== Post-transcriptional silencing protein QDE-2 (qde-2) in Neurospora crassa ==

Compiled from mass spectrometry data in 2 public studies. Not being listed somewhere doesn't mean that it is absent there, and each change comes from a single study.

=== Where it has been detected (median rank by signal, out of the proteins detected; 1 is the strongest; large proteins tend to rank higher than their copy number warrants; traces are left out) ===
  cultured cells: #490 of 3600 (1 study)
  mycelium: #700 of 3600 (1 study)
  conidia: #1300 of 3600 (1 study)